**CAPN2 Calpain-2 catalytic subunit in Gallus gallus**

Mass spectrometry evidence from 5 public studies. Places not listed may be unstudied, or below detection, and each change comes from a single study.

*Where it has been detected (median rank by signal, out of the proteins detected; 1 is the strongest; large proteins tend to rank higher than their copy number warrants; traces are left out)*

DF-1 cells: rank 370 of 2800 (1 study)
DF-1 cells (Gallus gallus with Infectious bursal disease virus): rank 420 of 2900 (1 study)
embryonic fibroblasts: rank 1100 of 2300 (1 study)
brain: rank 2800 of 6300 (1 study)
bursa of Fabricius (Gallus gallus with Reticuloendotheliosis virus): rank 3200 of 5600 (1 study)

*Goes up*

day 15 vs day 1 of chondrogenic culture — chondrogenic micromass cultures from chicken embryonic limb bud chondroprogenitor cells — 12x (n=3)
day 6 vs day 1 of chondrogenic culture — chondrogenic micromass cultures from chicken embryonic limb bud chondroprogenitor cells — 4.7x (n=3)